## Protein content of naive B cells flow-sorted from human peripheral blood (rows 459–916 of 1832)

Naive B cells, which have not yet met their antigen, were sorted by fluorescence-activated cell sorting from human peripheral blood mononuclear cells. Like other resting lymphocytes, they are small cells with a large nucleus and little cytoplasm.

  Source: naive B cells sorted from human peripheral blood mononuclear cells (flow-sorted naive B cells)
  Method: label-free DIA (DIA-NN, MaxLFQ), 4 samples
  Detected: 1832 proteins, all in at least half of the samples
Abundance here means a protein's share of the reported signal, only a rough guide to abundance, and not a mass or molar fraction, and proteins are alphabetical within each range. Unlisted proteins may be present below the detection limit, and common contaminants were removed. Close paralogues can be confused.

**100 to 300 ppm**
Palmitoyl-protein thioesterase ABHD10, mitochondrial (ABHD10); ABI gene family member 3 (ABI3); Very long-chain specific acyl-CoA dehydrogenase, mitochondrial (ACADVL); Arf-GAP with coiled-coil, ANK repeat and PH domain-containing protein 1 (ACAP1); Acetyl-CoA acetyltransferase, mitochondrial (ACAT1); Acetyl-CoA acetyltransferase, cytosolic (ACAT2); Low molecular weight phosphotyrosine protein phosphatase (ACP1); Actin-like protein 6A (ACTL6A); Double-stranded RNA-specific adenosine deaminase (ADAR); Gamma-adducin (ADD3).
Alcohol dehydrogenase class-3 (ADH5); Arf-GAP domain and FG repeat-containing protein 1 (AGFG1); Activator of 90 kDa heat shock protein ATPase homolog 1 (AHSA1); Apoptosis-inducing factor 1, mitochondrial (AIFM1); Aldo-keto reductase family 1 member A1 (AKR1A1); Fructose-bisphosphate aldolase C (ALDOC); Polyunsaturated fatty acid 5-lipoxygenase (ALOX5); THO complex subunit 4 (ALYREF); Acidic leucine-rich nuclear phosphoprotein 32 family member E (ANP32E); Annexin A1 (ANXA1).
AP-1 complex subunit beta-1 (AP1B1); Apoptosis inhibitor 5 (API5); Adipocyte plasma membrane-associated protein (APMAP); Apolipoprotein D (APOD); DCC-interacting protein 13-alpha (APPL1); ADP-ribosylation factor 5 (ARF5); Rho GTPase-activating protein 17 (ARHGAP17); Rho GTPase-activating protein 25 (ARHGAP25); Rho guanine nucleotide exchange factor 1 (ARHGEF1); PRA1 family protein 3 (ARL6IP5).
ADP-ribosylation factor-like protein 8A (ARL8A); ADP-ribosylation factor-like protein 8B (ARL8B); Splicing regulator ARVCF (ARVCF); Sarcoplasmic/endoplasmic reticulum calcium ATPase 2 (ATP2A2); Sarcoplasmic/endoplasmic reticulum calcium ATPase 3 (ATP2A3); ATP synthase peripheral stalk subunit b, mitochondrial (ATP5PB); ATP synthase peripheral stalk subunit OSCP, mitochondrial (ATP5PO); V-type proton ATPase catalytic subunit A (ATP6V1A); V-type proton ATPase subunit B, brain isoform (ATP6V1B2); V-type proton ATPase subunit E 1 (ATP6V1E1).
B-cell receptor-associated protein 31 (BCAP31); Bcl-2-associated transcription factor 1 (BCLAF1); Myc box-dependent-interacting protein 1 (BIN1); Tyrosine-protein kinase BTK (BTK); Ester hydrolase C11orf54 (C11orf54); Cullin-associated NEDD8-dissociated protein 1 (CAND1); Calnexin (CANX); Calpain small subunit 1 (CAPNS1); F-actin-capping protein subunit alpha-2 (CAPZA2); Calpastatin (CAST).
Carbonyl reductase [NADPH] 1 (CBR1); Chromobox protein homolog 5 (CBX5); Cell cycle and apoptosis regulator protein 2 (CCAR2); T-complex protein 1 subunit gamma (CCT3); T-complex protein 1 subunit eta (CCT7); Leukocyte antigen CD37 (CD37); CD44 antigen (CD44); Leukocyte surface antigen CD47 (CD47); Hsp90 co-chaperone Cdc37 (CDC37); Cell division control protein 42 homolog (CDC42).
MICOS complex subunit MIC19 (CHCHD3); Charged multivesicular body protein 1b (CHMP1B); Charged multivesicular body protein 4b (CHMP4B); Cold-inducible RNA-binding protein (CIRBP); Chloride intracellular channel protein 4 (CLIC4); Coatomer subunit alpha (COPA); Coatomer subunit beta' (COPB2); Cytochrome c oxidase subunit 5B, mitochondrial (COX5B); Copine-1 (CPNE1); Cleavage and polyadenylation specificity factor subunit 6 (CPSF6).
Cyclic AMP-responsive element-binding protein 1 (CREB1); Quinone oxidoreductase (CRYZ); Exportin-2 (CSE1L); Cystatin-M (CST6); Cystatin-B (CSTB); C-terminal-binding protein 1 (CTBP1); Cathepsin Z (CTSZ); Cytochrome b5 type B (CYB5B); NADH-cytochrome b5 reductase 3 (CYB5R3); Cytochrome c1, heme protein, mitochondrial (CYC1).
Cytochrome c (CYCS); Cytoplasmic FMR1-interacting protein 2 (CYFIP2); CYFIP-related Rac1 interactor B (CYRIB); Aspartate--tRNA ligase, cytoplasmic (DARS1); Deoxycytidine kinase (DCK); m7GpppX diphosphatase (DCPS); Putative hydrolase DDAH2 (DDAH2); DNA damage-binding protein 1 (DDB1); DDRGK domain-containing protein 1 (DDRGK1); ATP-dependent RNA helicase DDX1 (DDX1).
DENN domain-containing protein 1A (DENND1A); Dihydrolipoyl dehydrogenase, mitochondrial (DLD); Dihydrolipoyllysine-residue succinyltransferase component of 2-oxoglutarate dehydrogenase complex, mitochondrial (DLST); DnaJ homolog subfamily A member 1 (DNAJA1); DnaJ homolog subfamily B member 1 (DNAJB1); DnaJ homolog subfamily C member 9 (DNAJC9); Dynamin-2 (DNM2); Aspartyl aminopeptidase (DNPEP); Dedicator of cytokinesis protein 2 (DOCK2); Dipeptidyl peptidase 3 (DPP3).
Dipeptidyl peptidase 2 (DPP7); Segment polarity protein dishevelled homolog DVL-2 (DVL2); Cytoplasmic dynein 1 light intermediate chain 1 (DYNC1LI1); Delta(3,5)-Delta(2,4)-dienoyl-CoA isomerase, mitochondrial (ECH1); Ethylmalonyl-CoA decarboxylase (ECHDC1); Endothelial differentiation-related factor 1 (EDF1); Elongation factor 1-beta (EEF1B2); 116 kDa U5 small nuclear ribonucleoprotein component (EFTUD2); EH domain-containing protein 1 (EHD1); Eukaryotic translation initiation factor 1A, Y-chromosomal (EIF1AY/EIF1AX).
Eukaryotic translation initiation factor 2 subunit 3 (EIF2S3); Eukaryotic translation initiation factor 3 subunit B (EIF3B); Eukaryotic translation initiation factor 3 subunit C (EIF3C); Eukaryotic translation initiation factor 3 subunit D (EIF3D); Eukaryotic translation initiation factor 3 subunit H (EIF3H); Eukaryotic translation initiation factor 3 subunit I (EIF3I); Eukaryotic translation initiation factor 3 subunit J (EIF3J); Eukaryotic initiation factor 4A-II (EIF4A2); Eukaryotic translation initiation factor 4H (EIF4H); Emerin (EMD).
Echinoderm microtubule-associated protein-like 2 (EML2); Echinoderm microtubule-associated protein-like 4 (EML4); Bifunctional glutamate/proline--tRNA ligase (EPRS1); Electron transfer flavoprotein subunit beta (ETFB); Ena/VASP-like protein (EVL); Protein FAM98B (FAM98B); Phenylalanine--tRNA ligase beta subunit (FARSB); Fatty acid synthase (FASN); Farnesyl pyrophosphate synthase (FDPS); Fermitin family homolog 3 (FERMT3).
Peptidyl-prolyl cis-trans isomerase FKBP3 (FKBP3); Filamin-B (FLNB); Formin-like protein 1 (FMNL1); Formin-binding protein 1 (FNBP1); Protein farnesyltransferase/geranylgeranyltransferase type-1 subunit alpha (FNTA); Galactose-1-phosphate uridylyltransferase (GALT); Lysosomal acid glucosylceramidase (GBA1); Rab GDP dissociation inhibitor alpha (GDI1); GDP-L-fucose synthase (GFUS); Lactoylglutathione lyase (GLO1).
Guanine nucleotide-binding protein subunit alpha-13 (GNA13); Aspartate aminotransferase, cytoplasmic (GOT1); Aspartate aminotransferase, mitochondrial (GOT2); Glutathione peroxidase 1 (GPX1); Phospholipid hydroperoxide glutathione peroxidase GPX4 (GPX4); Glyoxylate reductase/hydroxypyruvate reductase (GRHPR); Gelsolin (GSN); Glutathione S-transferase kappa 1 (GSTK1); General transcription factor II-I (GTF2I); Hydroxyacyl-coenzyme A dehydrogenase, mitochondrial (HADH).
Trifunctional enzyme subunit alpha, mitochondrial (HADHA); Histidine ammonia-lyase (HAL); Histidine--tRNA ligase, cytoplasmic (HARS1); Host cell factor 1 (HCFC1); Histone deacetylase 1 (HDAC1); Hepatoma-derived growth factor-related protein 2 (HDGFL2); Heme-binding protein 2 (HEBP2); Beta-hexosaminidase subunit beta (HEXB); Adenosine 5'-monophosphoramidase HINT1 (HINT1); Hexokinase-1 (HK1).
HLA class I histocompatibility antigen, C alpha chain (HLA-C); HLA class II histocompatibility antigen, DM beta chain (HLA-DMB); HLA class II histocompatibility antigen, DO alpha chain (HLA-DOA); HLA class II histocompatibility antigen, DQ beta 1 chain (HLA-DQB1); Non-histone chromosomal protein HMG-17 (HMGN2); Heterogeneous nuclear ribonucleoprotein A/B (HNRNPAB); Heterogeneous nuclear ribonucleoprotein U-like protein 1 (HNRNPUL1); Hypoxanthine-guanine phosphoribosyltransferase (HPRT1); 3-hydroxyacyl-CoA dehydrogenase type-2 (HSD17B10); Hydroxysteroid dehydrogenase-like protein 2 (HSDL2).
Heat shock 70 kDa protein 1A (HSPA1A/HSPA1B); Heat shock 70 kDa protein 4 (HSPA4); Heat shock protein beta-1 (HSPB1); Basement membrane-specific heparan sulfate proteoglycan core protein (HSPG2); Isoamyl acetate-hydrolyzing esterase 1 homolog (IAH1); Intercellular adhesion molecule 3 (ICAM3); Isocitrate dehydrogenase [NAD] subunit beta, mitochondrial (IDH3B); DNA-binding protein Ikaros (IKZF1); Zinc finger protein Aiolos (IKZF3); Interleukin enhancer-binding factor 2 (ILF2).
MICOS complex subunit MIC60 (IMMT); Inositol monophosphatase 1 (IMPA1); Inosine-5'-monophosphate dehydrogenase 2 (IMPDH2); Phosphatidylinositol 3,4,5-trisphosphate 5-phosphatase 1 (INPP5D); BTB/POZ domain-containing protein KCTD12 (KCTD12); GTPase KRas (KRAS); Ragulator complex protein LAMTOR1 (LAMTOR1); Glutathione S-transferase LANCL1 (LANCL1); Cytosol aminopeptidase (LAP3); Galectin-9 (LGALS9).
Prelamin-A/C (LMNA); Leucine-rich PPR motif-containing protein, mitochondrial (LRPPRC); Leucine-rich repeat-containing protein 47 (LRRC47); Leucine-rich repeat flightless-interacting protein 1 (LRRFIP1); U6 snRNA-associated Sm-like protein LSm6 (LSM6); Putative RNA-binding protein Luc7-like 2 (LUC7L2); Cation-dependent mannose-6-phosphate receptor (M6PR); Microtubule-actin cross-linking factor 1, isoforms 1/2/3/4/5 (MACF1); Dual specificity mitogen-activated protein kinase kinase 1 (MAP2K1); Dual specificity mitogen-activated protein kinase kinase 3 (MAP2K3).
Microtubule-associated protein 4 (MAP4); Microtubule-associated protein RP/EB family member 1 (MAPRE1); Myristoylated alanine-rich C-kinase substrate (MARCKS); NAD-dependent malic enzyme, mitochondrial (ME2); Protein LYRIC (MTDH); C-1-tetrahydrofolate synthase, cytoplasmic (MTHFD1); Interferon-induced GTP-binding protein Mx1 (MX1); Myosin-7 (MYH7); Unconventional myosin-Ig (MYO1G); Myoferlin (MYOF).
N-acetyl-D-glucosamine kinase (NAGK); Nucleosome assembly protein 1-like 4 (NAP1L4); Nicotinate phosphoribosyltransferase (NAPRT); Nuclear autoantigenic sperm protein (NASP); NAD(P)H-hydrate epimerase (NAXE); Putative neutrophil cytosol factor 1B (NCF1B/NCF1); NADH dehydrogenase [ubiquinone] 1 alpha subcomplex subunit 10, mitochondrial (NDUFA10); NADH dehydrogenase [ubiquinone] 1 alpha subcomplex subunit 12 (NDUFA12); Cytochrome c oxidase subunit NDUFA4 (NDUFA4); NADH-ubiquinone oxidoreductase 75 kDa subunit, mitochondrial (NDUFS1).
Nuclear factor of activated T-cells, cytoplasmic 2 (NFATC2); Nuclear factor NF-kappa-B p105 subunit (NFKB1); Na(+)/H(+) exchange regulatory cofactor NHE-RF1 (NHERF1); Nucleoside diphosphate kinase B (NME2); NAD(P) transhydrogenase, mitochondrial (NNT); Puromycin-sensitive aminopeptidase (NPEPPS); Vesicle-fusing ATPase (NSF); Nuclear ubiquitous casein and cyclin-dependent kinase substrate 1 (NUCKS1); Nuclear migration protein nudC (NUDC); ADP-sugar pyrophosphatase (NUDT5).
Nuclear mitotic apparatus protein 1 (NUMA1); Nuclear pore membrane glycoprotein 210 (NUP210); Nuclear pore complex protein Nup50 (NUP50); Nuclear transport factor 2 (NUTF2); 2-oxoglutarate dehydrogenase complex component E1 (OGDH); Opioid growth factor receptor (OGFR); Dynamin-like GTPase OPA1, mitochondrial (OPA1); tRNA N6-adenosine threonylcarbamoyltransferase (OSGEP); Ubiquitin thioesterase OTUB1 (OTUB1); Succinyl-CoA:3-ketoacid coenzyme A transferase 1, mitochondrial (OXCT1).
Serine/threonine-protein kinase OSR1 (OXSR1); Protein disulfide-isomerase (P4HB); Polyadenylate-binding protein 2 (PABPN1); Platelet-activating factor acetylhydrolase IB subunit beta (PAFAH1B1); Platelet-activating factor acetylhydrolase IB subunit alpha1 (PAFAH1B3); Serine/threonine-protein kinase PAK 2 (PAK2); Protein PAXX (PAXX); Protein-L-isoaspartate(D-aspartate) O-methyltransferase (PCMT1); PEST proteolytic signal-containing nuclear protein (PCNP); 28 kDa heat- and acid-stable phosphoprotein (PDAP1).
Programmed cell death protein 10 (PDCD10); Programmed cell death 6-interacting protein (PDCD6IP); Pyruvate dehydrogenase E1 component subunit alpha, somatic form, mitochondrial (PDHA1); Pyruvate dehydrogenase E1 component subunit beta, mitochondrial (PDHB); Protein disulfide-isomerase A4 (PDIA4); 6-phosphogluconolactonase (PGLS); Phosphoglucomutase-1 (PGM1); Peptidyl-prolyl cis-trans isomerase NIMA-interacting 4 (PIN4); Phosphatidylinositol 5-phosphate 4-kinase type-2 alpha (PIP4K2A); 1-phosphatidylinositol 4,5-bisphosphate phosphodiesterase gamma-2 (PLCG2).
Pleckstrin homology domain-containing family A member 2 (PLEKHA2); Pleckstrin homology domain-containing family F member 2 (PLEKHF2); Perilipin-3 (PLIN3); Purine nucleoside phosphorylase (PNP); Serine/threonine-protein phosphatase PP1-alpha catalytic subunit (PPP1CA); Phostensin (PPP1R18); Neurabin-2 (PPP1R9B); Serine/threonine-protein phosphatase 2A 65 kDa regulatory subunit A alpha isoform (PPP2R1A); Serine/threonine-protein phosphatase 6 regulatory subunit 1 (PPP6R1); Peroxiredoxin-6 (PRDX6).
cAMP-dependent protein kinase catalytic subunit alpha (PRKACA); cAMP-dependent protein kinase type I-alpha regulatory subunit (PRKAR1A); Glucosidase 2 subunit beta (PRKCSH); Protein arginine N-methyltransferase 5 (PRMT5); Pre-mRNA-processing-splicing factor 8 (PRPF8); Phosphoribosyl pyrophosphate synthase-associated protein 2 (PRPSAP2); PC4 and SFRS1-interacting protein (PSIP1); Proteasome subunit beta type-3 (PSMB3); Proteasome subunit beta type-6 (PSMB6); Proteasome subunit beta type-8 (PSMB8).
26S proteasome regulatory subunit 4 (PSMC1); 26S proteasome regulatory subunit 7 (PSMC2); 26S proteasome non-ATPase regulatory subunit 13 (PSMD13); 26S proteasome non-ATPase regulatory subunit 2 (PSMD2); 26S proteasome non-ATPase regulatory subunit 4 (PSMD4); Paraspeckle component 1 (PSPC1); Protein-tyrosine kinase 2-beta (PTK2B); Serine/threonine-protein phosphatase 2A activator (PTPA); Partner of Y14 and mago (PYM1); Ras-related protein Rab-5B (RAB5B).
Ran-specific GTPase-activating protein (RANBP1); RNA-binding protein 12 (RBM12); RNA-binding protein 3 (RBM3); RNA-binding protein 39 (RBM39); RNA-binding protein 8A (RBM8A); Regulator of chromosome condensation (RCC1); ATP-dependent DNA helicase Q1 (RECQL); Regulator of G-protein signaling 18 (RGS18); Aminopeptidase B (RNPEP); Replication protein A 70 kDa DNA-binding subunit (RPA1).
Replication protein A 32 kDa subunit (RPA2); Large ribosomal subunit protein uL16 (RPL10); Large ribosomal subunit protein eL34 (RPL34); Large ribosomal subunit protein eL38 (RPL38); Large ribosomal subunit protein P2 (RPLP2); Dolichyl-diphosphooligosaccharide--protein glycosyltransferase subunit 1 (RPN1); Dolichyl-diphosphooligosaccharide--protein glycosyltransferase subunit 2 (RPN2); Small ribosomal subunit protein eS10 (RPS10); Small ribosomal subunit protein eS12 (RPS12); Small ribosomal subunit protein uS8 (RPS15A).
Small ribosomal subunit protein uS12 (RPS23); Small ribosomal subunit protein eS27 (RPS27); RNA-splicing ligase RtcB homolog (RTCB); Reticulon-4 (RTN4); RuvB-like 1 (RUVBL1); RuvB-like 2 (RUVBL2); Protein S100-A11 (S100A11); Protein S100-A14 (S100A14); SUMO-activating enzyme subunit 1 (SAE1); Deoxynucleoside triphosphate triphosphohydrolase SAMHD1 (SAMHD1).
Spliceosome associated factor 3, U4/U6 recycling protein (SART3); Myotubularin-related protein 5 (SBF1); Succinate dehydrogenase [ubiquinone] iron-sulfur subunit, mitochondrial (SDHB); Vesicle-trafficking protein SEC22b (SEC22B); Selenoprotein H (SELENOH); Selenide, water dikinase 1 (SEPHS1); Septin-1 (SEPTIN1); SERPINE1 mRNA-binding protein 1 (SERBP1); Serpin A12 (SERPINA12); Plasminogen activator inhibitor 2 (SERPINB2).
Serpin B7 (SERPINB7); Serpin B8 (SERPINB8); Splicing factor 1 (SF1); Splicing factor 3A subunit 1 (SF3A1); Splicing factor 3A subunit 3 (SF3A3); Splicing factor 3B subunit 1 (SF3B1); Splicing factor 3B subunit 2 (SF3B2); Splicing factor 3B subunit 3 (SF3B3); Sideroflexin-1 (SFXN1); Adapter SH3BGRL (SH3BGRL).
SH3 domain-binding glutamic acid-rich-like protein 3 (SH3BGRL3); Endophilin-B1 (SH3GLB1); SWI/SNF-related matrix-associated actin-dependent regulator of chromatin subfamily A member 5 (SMARCA5); SWI/SNF complex subunit SMARCC2 (SMARCC2); Structural maintenance of chromosomes protein 1A (SMC1A); Structural maintenance of chromosomes protein 3 (SMC3); Synaptosomal-associated protein 23 (SNAP23); U2 small nuclear ribonucleoprotein A' (SNRPA1); Small nuclear ribonucleoprotein-associated proteins B and B' (SNRPB/SNRPN); U2 small nuclear ribonucleoprotein B'' (SNRPB2).
Sorting nexin-5 (SNX5); Sorting nexin-6 (SNX6); Superoxide dismutase [Mn], mitochondrial (SOD2); Sorbitol dehydrogenase (SORD); Spectrin alpha chain, non-erythrocytic 1 (SPTAN1); Signal recognition particle 14 kDa protein (SRP14); Serine/threonine-protein kinase 26 (STK26); Serine/threonine-protein kinase 4 (STK4); Stomatin-like protein 2, mitochondrial (STOML2); Succinate--CoA ligase [GDP-forming] subunit beta, mitochondrial (SUCLG2).
Small ubiquitin-related modifier 1 (SUMO1); Tyrosine-protein kinase SYK (SYK); Synaptophysin-like protein 1 (SYPL1); Tapasin (TAPBP); TAR DNA-binding protein 43 (TARDBP); Threonine--tRNA ligase 1, cytoplasmic (TARS1); Tubulin-folding cofactor B (TBCB); Treacle protein (TCOF1); Thyroid hormone receptor-associated protein 3 (THRAP3); THUMP domain-containing protein 1 (THUMPD1).
Nucleolysin TIAR (TIAL1); Triokinase/FMN cyclase (TKFC); Transmembrane protein 43 (TMEM43); Thioredoxin-related transmembrane protein 1 (TMX1); Mitochondrial import receptor subunit TOM70 (TOMM70); Tumor protein D52 (TPD52); Tumor protein D54 (TPD52L2); Tropomyosin alpha-1 chain (TPM1); Tripeptidyl-peptidase 1 (TPP1); TRAF3-interacting JNK-activating modulator (TRAF3IP3).
Tumor susceptibility gene 101 protein (TSG101); Translocator protein (TSPO); Splicing factor U2AF 35 kDa subunit (U2AF1); Splicing factor U2AF 65 kDa subunit (U2AF2); SUMO-activating enzyme subunit 2 (UBA2); Ubiquitin-like modifier-activating enzyme 6 (UBA6); Ubiquitin-conjugating enzyme E2 L3 (UBE2L3); Ubiquitin-like domain-containing CTD phosphatase 1 (UBLCP1); Ubiquitin-fold modifier 1 (UFM1); Cytochrome b-c1 complex subunit 1, mitochondrial (UQCRC1).
Ubiquitin carboxyl-terminal hydrolase 14 (USP14); Ubiquitin carboxyl-terminal hydrolase 5 (USP5); Ubiquitin carboxyl-terminal hydrolase 7 (USP7); Vesicle-associated membrane protein 8 (VAMP8); Vesicle-associated membrane protein-associated protein A (VAPA); Valine--tRNA ligase (VARS1); Vinculin (VCL); Non-selective voltage-gated ion channel VDAC3 (VDAC3); Vacuolar protein sorting-associated protein 26A (VPS26A); Vacuolar protein sorting-associated protein 29 (VPS29).
WD repeat- and FYVE domain-containing protein 4 (WDFY4); WAS/WASL-interacting protein family member 1 (WIPF1); Tyrosine--tRNA ligase, cytoplasmic (YARS1); Y-box-binding protein 3 (YBX3); 14-3-3 protein eta (YWHAH); BUB3-interacting and GLEBS motif-containing protein ZNF207 (ZNF207); Zinc finger protein 512 (ZNF512).

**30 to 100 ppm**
ATP-binding cassette sub-family E member 1 (ABCE1); Alpha-centractin (ACTR1A); Alpha-adducin (ADD1); AP-2 complex subunit beta (AP2B1); Coatomer subunit delta (ARCN1); ATP synthase F(1) complex subunit delta, mitochondrial (ATP5F1D); Transcription factor BTF3 homolog 4 (BTF3L4); Calcyclin-binding protein (CACYBP); COP9 signalosome complex subunit 3 (COPS3); Lysosomal protective protein (CTSA); Cytochrome b-245 light chain (CYBA); L-xylulose reductase (DCXR); Density-regulated protein (DENR); DnaJ homolog subfamily A member 2 (DNAJA2); Dihydropyrimidinase-related protein 2 (DPYSL2); EF-hand domain-containing protein D2 (EFHD2); Eukaryotic translation initiation factor 4E (EIF4E); Peptidyl-prolyl cis-trans isomerase FKBP4 (FKBP4); Protein flightless-1 homolog (FLII); Golgi-associated plant pathogenesis-related protein 1 (GLIPR2); Glutaminase kidney isoform, mitochondrial (GLS); Cytokine-like nuclear factor N-PAC (GLYR1); Glia maturation factor gamma (GMFG); Lysine-specific demethylase 4B (KDM4B).
U6 snRNA-associated Sm-like protein LSm8 (LSM8); Malectin (MLEC); Metastasis-associated protein MTA2 (MTA2); S-methyl-5'-thioadenosine phosphorylase (MTAP); Nucleosome assembly protein 1-like 1 (NAP1L1); Protein kinase C and casein kinase substrate in neurons protein 2 (PACSIN2); Bifunctional phosphoribosylaminoimidazole carboxylase/phosphoribosylaminoimidazole succinocarboxamide synthetase (PAICS); Phosphoenolpyruvate carboxykinase [GTP], mitochondrial (PCK2); Serine/threonine-protein phosphatase PP1-beta catalytic subunit (PPP1CB); Prolyl endopeptidase (PREP); cAMP-dependent protein kinase type II-alpha regulatory subunit (PRKAR2A); Ras-related protein Rab-2A (RAB2A); Ras association domain-containing protein 2 (RASSF2); Transcription factor p65 (RELA); Regulation of nuclear pre-mRNA domain-containing protein 1B (RPRD1B); SAM and SH3 domain-containing protein 3 (SASH3); Secretory carrier-associated membrane protein 3 (SCAMP3); Stromal membrane-associated protein 2 (SMAP2); SWI/SNF-related matrix-associated actin-dependent regulator of chromatin subfamily B member 1 (SMARCB1); WD40 repeat-containing protein SMU1 (SMU1); Serine/arginine repetitive matrix protein 2 (SRRM2); Transcription elongation regulator 1 (TCERG1); Tropomodulin-3 (TMOD3); Thioredoxin domain-containing protein 5 (TXNDC5).
Thymidine phosphorylase (TYMP); UDP-glucose:glycoprotein glucosyltransferase 1 (UGGT1); Serine/threonine-protein kinase VRK1 (VRK1).